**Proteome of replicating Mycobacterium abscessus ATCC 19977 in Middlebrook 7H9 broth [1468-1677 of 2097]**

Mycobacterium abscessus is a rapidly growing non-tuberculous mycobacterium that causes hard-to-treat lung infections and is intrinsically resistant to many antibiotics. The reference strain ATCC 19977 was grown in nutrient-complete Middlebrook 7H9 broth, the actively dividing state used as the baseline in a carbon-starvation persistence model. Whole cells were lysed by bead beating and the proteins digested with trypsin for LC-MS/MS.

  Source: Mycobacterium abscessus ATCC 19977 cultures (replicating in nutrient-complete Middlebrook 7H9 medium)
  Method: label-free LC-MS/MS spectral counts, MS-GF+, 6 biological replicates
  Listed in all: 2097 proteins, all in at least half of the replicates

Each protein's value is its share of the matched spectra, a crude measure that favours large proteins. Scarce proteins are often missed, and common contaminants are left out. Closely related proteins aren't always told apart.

Gene name,Accession,Protein,Amount (ppm)
MAB_3343,B1MDV0,ACT domain-containing protein,70
MAB_1758,B1MNE2,DUF2188 domain-containing protein,70
MAB_2376c,B1MB36,Uncharacterized protein,70
MAB_1385,B1MLP4,Probable lipoprotein LpqZ,70
MAB_0831,B1MIA3,Cyclase,69
lspA,B1MC09,Lipoprotein signal peptidase,69
MAB_0257c,B1MFF7,Lipopolysaccharide assembly protein A domain-containing protein,69
MAB_2901c,B1MCK9,Thioesterase domain-containing protein,69
MAB_1886,B1MNR8,DUF3052 domain-containing protein,69
MAB_1278,B1MKS4,O-acyltransferase WSD1-like N-terminal domain-containing protein,69
MAB_2154c,B1MAG4,Thioesterase-like superfamily protein,69
MAB_1239,B1MKN5,Probable PhoH-like protein PhoH2 (Phosphate starvation-inducible protein PsiH),68
MAB_0552c,B1MGW7,Probable conserved lipoprotein LpqF,68
MAB_1786,B1MNG9,Bacteriophage protein,68
MAB_3684c,B1MG13,Exodeoxyribonuclease,68
MAB_4751,B1MM34,PNPLA domain-containing protein,68
MAB_2594,B1MBQ4,Uncharacterized protein,68
MAB_0121,B1MEF7,Rhodanese-like protein,68
poxB,B1MEH0,Pyruvate dehydrogenase [ubiquinone],68
MAB_0604c,B1MH18,CoA-transferase beta subunit,68
MAB_3053,B1MD10,"Glutamate ABC transporter, permease",68
MAB_3723c,B1MG52,Anti-sigma-D factor RsdA sigma factor binding region domain-containing protein,67
MAB_4418,B1MJY1,Succinate-semialdehyde dehydrogenase,65
MAB_1913,B1MNU5,Ribonuclease II/R domain-containing protein,65
rpsL,B1MGI0,Small ribosomal subunit protein uS12,65
MAB_0009,B1ME48,DUF3558 domain-containing protein,65
MAB_4011c,B1MHK4,Xylose isomerase-like TIM barrel domain-containing protein,65
MAB_3515c,B1MEY5,DNA 3'-5' helicase,64
MAB_3763,B1MG92,Cutinase,64
MAB_4419,B1MJY2,Tartrate dehydrogenase,64
MAB_2159,B1MAG9,tRNA (adenine(58)-N(1))-methyltransferase TrmI,64
MAB_3612c,B1MF81,dTDP-rhamnosyltransferase,63
MAB_0761c,B1MI35,3-hydroxyacyl-CoA dehydrogenase,63
MAB_4118,B1MIH0,Probable transcriptional regulatory protein,63
MAB_2562c,B1MBM2,Probable transcriptional regulatory protein ArsR,63
rpsK,B1MGA1,Small ribosomal subunit protein uS11,63
MAB_3755c,B1MG84,Type VII secretion-associated protein,63
MAB_1369,B1MLM8,Probable citrate lyase beta chain,63
MAB_3497,B1MEW7,DUF4241 domain-containing protein,63
MAB_3786c,B1MGB6,Uncharacterized protein,63
rplT,B1MAY3,Large ribosomal subunit protein bL20,63
MAB_1293c,B1MLF4,Pyridoxamine 5'-phosphate oxidase family protein,63
MAB_0311c,B1MFL0,FAD-binding PCMH-type domain-containing protein,63
MAB_2418,B1MB78,Phenylacetic acid degradation-related protein,63
MAB_2130,B1MPG0,Hydrolase,63
MAB_3326c,B1MDT3,"Probable aminotransferase, class III",63
MAB_3415c,B1ME22,Glutaredoxin-like protein NrdH,63
nth,B1MFW7,Endonuclease III,63
MAB_2638c,B1MBU7,Probable acyl-CoA thioesterase,63
MAB_4535c,B1MKV9,Mce associated membrane protein,63
tgt,B1MFH5,Queuine tRNA-ribosyltransferase,63
MAB_2486c,B1MBE6,"Glutamate synthase, large subunit",62
MAB_2045,B1MP76,Hydrolase (Alpha/beta fold),62
msrA,B1MEF6,Peptide methionine sulfoxide reductase MsrA,62
MAB_1398c,B1MLQ7,Oxidoreductase,62
MAB_3399,B1ME06,"Probable ABC transporter, ATP-binding",62
MAB_0724c,B1MHZ8,Amidase AmiC,62
MAB_0930,B1MJ66,Ferredoxin/ferredoxin--NADP reductase,62
MAB_4179c,B1MIN1,DUF1214 domain-containing protein,62
coaE,B1MAV8,Dephospho-CoA kinase,62
MAB_4014,B1MHK7,Bacteriophage protein,62
lipA,B1MNX3,Lipoyl synthase,62
glpK,B1MFT1,Glycerol kinase,62
MAB_1286c,B1MKT2,Proteins of 100 residues with WXG,62
MAB_0404c,B1MFV3,Acetyltransferase,62
MAB_0970c,B1MJA6,Probable drug resistance transporter,62
MAB_0352,B1MFQ1,PknH-like extracellular domain-containing protein,62
MAB_4772,B1MM55,"Regulatory protein, TetR",62
MAB_3216c,B1MDH1,"Transcriptional regulator, TetR family",62
MAB_0612c,B1MH26,Probable acetyl-CoA acetyltransferase FadA,62
MAB_0823,B1MI95,Probable aldehyde dehydrogenase,62
MAB_4538c,B1MKW2,Acyl-CoA dehydrogenase FadE,62
MAB_4010c,B1MHK3,Diacylglycerol kinase catalytic domain protein,61
MAB_4328c,B1MJP3,Putative S-adenosyl-L-methionine-dependent methyltransferase MAB_4328c,61
MAB_2411c,B1MB71,CBS domain-containing protein,61
MAB_0796c,B1MI69,Uncharacterized protein,61
MAB_0528c,B1MGU3,Probable epoxide hydrolase EphA,61
MAB_4112c,B1MIG4,Glycosyltransferase GtfA,61
MAB_1132c,B1MKC8,Probable L-asparagine permease 1 (Transport protein),61
MAB_1972c,B1MP03,Methyltransferase type 11 domain-containing protein,61
MAB_4740,B1MM23,"Possible beta-1,3-glucanase",61
MAB_0540,B1MGV5,Chalcone/stilbene synthase,61
MAB_2203,B1MAL3,Pyridoxamine 5'-phosphate oxidase putative domain-containing protein,61
MAB_2229c,B1MAN9,Hypothetical PE family protein,61
MAB_4905,B1MMI8,DUF1707 domain-containing protein,61
MAB_0693,B1MHW8,Glutathione peroxidase,60
MAB_2042c,B1MP73,Thiolase-like protein type 1 additional C-terminal domain-containing protein,60
MAB_3404c,B1ME11,Ribonucleoside-diphosphate reductase subunit beta,60
MAB_2671,B1MBY0,Deazaflavin-dependent nitroreductase family protein,60
MAB_2039,B1MP70,Probable lipase LipH (Carboxylesterase),60
MAB_1871,B1MNQ3,DUF3145 domain-containing protein,60
MAB_1376,B1MLN5,Suppressor of fused-like domain-containing protein,60
chdC,B1MCU1,Coproheme decarboxylase,60
MAB_4939,B1MMM2,Anti-sigma-M factor RsmA,60
MAB_3758,B1MG87,Protease,60
MAB_4183c,B1MIN5,Putative glutamate--cysteine ligase 2,60
MAB_4433c,B1MJZ6,Uncharacterized protein,60
MAB_2964,B1MCS1,SnoaL-like domain-containing protein,60
MAB_4004c,B1MHJ7,Helix-turn-helix domain-containing protein,60
MAB_1540,B1MMR3,Probable sodium:dicarboxylate symporter,60
MAB_0274c,B1MFH4,DUF4334 domain-containing protein,60
tilS,B1MGT6,tRNA(Ile)-lysidine synthase,60
MAB_1325c,B1MLI6,"Probable NADPH dependent 2,4-dienoyl-CoA reductase FadH",60
MAB_4097c,B1MIE9,Gap protein,60
MAB_4166c,B1MIL8,Luciferase-like protein,59
MAB_2186,B1MAJ6,Protein pafC,59
MAB_4177c,B1MIM9,Sulfotransferase,59
mshA,B1MHQ0,D-inositol 3-phosphate glycosyltransferase,55
MAB_3551c,B1MF21,Diacylglycerol O-acyltransferase,55
MAB_4077,B1MHR9,DUF2993 domain-containing protein,55
MAB_2311,B1MAX1,Probable peptidase,55
MAB_3452c,B1MES2,Carboxylic ester hydrolase,55
argR,B1MB01,Arginine repressor,54
MAB_2404,B1MB64,HTH merR-type domain-containing protein,54
recG,B1MDN5,ATP-dependent DNA helicase RecG,54
MAB_2000,B1MP31,Probable penicillin-binding membrane protein PbpB,54
MAB_2041c,B1MP72,Probable zinc-containing alcohol dehydrogenase,54
nuoH,B1MPH1,NADH-quinone oxidoreductase subunit H,54
MAB_1991c,B1MP22,Integral-membrane protein,54
MAB_0686,B1MHW1,"Transcription regulator, TetR family",54
MAB_0010c,B1ME49,PPE family protein,54
MAB_2083,B1MPB3,SCP2 domain-containing protein,54
MAB_2659,B1MBW8,Flavin-containing monoamine oxidase AofH,54
MAB_1186c,B1MKI2,3-hydroxyisobutyrate dehydrogenase,54
MAB_0315,B1MFL4,"3-hydroxy-9,10-secoandrosta-1,3,5(10)-triene-9,17-dione monooxygenase",54
MAB_3825,B1MGF5,Cytochrome P450,54
MAB_2471c,B1MBD1,Ferric uptake regulation protein FurA,54
MAB_2160c,B1MAH0,Lipoprotein LppK,53
MAB_4446,B1MK08,TIGR03086 family protein,53
MAB_0097,B1MED3,Polymerase/histidinol phosphatase N-terminal domain-containing protein,53
MAB_3331c,B1MDT8,Amino acid permease,53
MAB_3831c,B1MGG1,Glycosyltransferase,53
MAB_3004,B1MCW1,Alanine rich transmembrane protein,53
MAB_0869c,B1MJ07,Probable resuscitation-promoting factor RpfA,53
MAB_1985,B1MP16,Conserved hypothtical membrane protein,53
MAB_2401,B1MB61,DUF881 domain-containing protein,53
MAB_0597,B1MH11,Probable acyl-CoA dehydrogenase FadE,53
MAB_4871,B1MMF4,HTH cro/C1-type domain-containing protein,53
nhaA,B1MCU8,Na(+)/H(+) antiporter NhaA,53
MAB_1206,B1MKK2,SnoaL-like domain-containing protein,53
MAB_1546c,B1MMR9,Trehalose 2-sulfotransferase,53
MAB_2975c,B1MCT2,AFG1-like ATPase,53
MAB_4487c,B1MK49,Phloretin hydrolase,53
MAB_4833c,B1MMB6,Uncharacterized protein,53
MAB_p08,B1MAE1,Alkylmercury lyase,53
MAB_1568,B1MMU1,Uncharacterized protein,53
MAB_1977,B1MP08,Methyltransferase,53
MAB_3507,B1MEX7,"ABC transporter, ATP-binding protein",53
MAB_2196,B1MAK6,Probable precorrin-4 C11-methyltransferase CobM,53
MAB_2750c,B1MC58,Probable transcriptional regulatory protein,53
MAB_0082c,B1MEB8,Transcription regulator PadR N-terminal domain-containing protein,53
pfkA,B1MDU2,ATP-dependent 6-phosphofructokinase,52
MAB_1982,B1MP13,Arsenite-transporting ATPase,52
MAB_2391,B1MB51,ABC1 atypical kinase-like domain-containing protein,52
MAB_1704c,B1MN77,1-aminocyclopropane-1-carboxylate deaminase,52
MAB_4472,B1MK34,F5/8 type C domain-containing protein,52
MAB_4269,B1MIX1,nitric oxide dioxygenase,52
MAB_2320c,B1MAY0,Recombinase RecA,52
MAB_2606c,B1MBR6,"Transcriptional regulator, TetR family",52
MAB_1024,B1MJF8,TetR-family transcriptional regulator,52
MAB_2929c,B1MCN6,Uricase,52
mltG,B1MCF7,Endolytic murein transglycosylase,52
MAB_1671,B1MN44,Cytidine deaminase,52
MAB_1624,B1MMZ7,Lysophospholipase,52
MAB_3105c,B1MD61,Hypothetical protease,52
MAB_3087c,B1MD44,Winged helix-turn-helix domain-containing protein,52
MAB_0353,B1MFQ2,PknH-like extracellular domain-containing protein,52
MAB_1543,B1MMR6,DUF732 domain-containing protein,52
MAB_0279c,B1MFH9,DNA ligase (ATP),52
MAB_3311c,B1MDR8,Carboxymuconolactone decarboxylase-like domain-containing protein,52
MAB_4438,B1MK01,Serine aminopeptidase S33 domain-containing protein,52
MAB_3824,B1MGF4,Phenylacetic acid degradation-like protein,52
MAB_3835c,B1MGG4,Probable coenzyme PQQ synthesis protein E PqqE,52
MAB_2912c,B1MCL9,Probable aldolase,52
MAB_0530,B1MGU5,"Probable transcriptional regulator, TetR family",52
MAB_2213,B1MAM3,Thioesterase,51
MAB_1964,B1MNZ5,Transmembrane protein,51
acpS,B1MMN7,Holo-[acyl-carrier-protein] synthase,51
MAB_0862c,B1MJ00,Helicase XPB/Ssl2 N-terminal domain-containing protein,51
MAB_3374c,B1MDY1,Metal-dependent hydrolase,51
MAB_0917c,B1MJ55,Probable cytochrome P450,51
MAB_3988c,B1MHI1,Transmembrane protein,51
lgt,B1MBV1,Phosphatidylglycerol--prolipoprotein diacylglyceryl transferase,51
cysC,B1MMR7,Adenylyl-sulfate kinase,51
MAB_4543c,B1MKW7,DUF305 domain-containing protein,51
MAB_1509,B1MMN3,Transmembrane protein,51
MAB_4482,B1MK44,Phosphotransferase,51
MAB_0248c,B1MFE8,"Regulatory protein, TetR family",51
MAB_2419c,B1MB79,PknH-like extracellular domain-containing protein,51
MAB_2690,B1MBZ9,Glycogen operon protein GlgX homolog,51
MAB_4317,B1MJN2,Uncharacterized protein,50
MAB_1632c,B1MN05,Transmembrane protein,50
MAB_1820c,B1MNK3,Resolvase,50
menC,B1MHC8,o-succinylbenzoate synthase,46
cobD,B1MNT0,Cobalamin biosynthesis protein CobD,46
MAB_2081,B1MPB1,Probable acyl CoA dehydrogenase,46
MAB_0885c,B1MJ23,Hypothetical lipoprotein lpqH,46
MAB_3118c,B1MD74,Calcineurin-like phosphoesterase domain-containing protein,45
MAB_0488,B1MGQ3,Uncharacterized protein,45
MAB_3366,B1MDX3,Possible glycosyl transferase,45
MAB_1678c,B1MN51,Ferric uptake regulator FurB,45
MAB_1477,B1MLY6,Peptidase S58 family protein,45
MAB_1575,B1MMU8,DNA-(apurinic or apyrimidinic site) lyase,45
MAB_0827,B1MI99,Hypothetical short-chain dehydrogenase/reductase,45
MAB_4742c,B1MM25,Methyltransferase domain-containing protein,45
MAB_4180,B1MIN2,"Transcriptional regulator, IclR family",45
MAB_3547,B1MF17,Ribosome small subunit-dependent GTPase A,45
MAB_0684c,B1MHV9,Hypothetical conserved protein,45
MAB_4864,B1MME7,Arsenate reductase,45
MAB_1822,B1MNK5,Uncharacterized protein,45